Title: OPG30, Protein OPG030, Vaccinia virus [P17367]

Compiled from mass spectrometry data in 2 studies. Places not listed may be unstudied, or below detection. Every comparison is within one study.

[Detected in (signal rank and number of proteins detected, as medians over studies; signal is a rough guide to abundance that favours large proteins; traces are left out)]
- HFFF-TERT fibroblasts (Homo sapiens with Vaccinia virus) | no. 3000 of 7200 (1 study)

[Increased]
- human HFFF-TERT fibroblasts | vaccinia virus 4 h vs 18 h mock | 8.6× (n=3)
- human HFFF-TERT fibroblasts | vaccinia virus 6 h vs 18 h mock | 17× (n=3)
- human HFFF-TERT fibroblasts | vaccinia virus 8 h vs 18 h mock | 18× (n=3)
- human HFFF-TERT fibroblasts | vaccinia virus 12 h vs 18 h mock | 17× (n=3); this study has 4 more such comparisons
- human PANC-1 pancreatic carcinoma cells | vvDD-IL15 vaccinia virus infection vs mock | 6.8× (n=4)
- human PANC-1 pancreatic carcinoma cells | vvDD-IL2 vaccinia virus infection vs mock | 4.4× (n=4)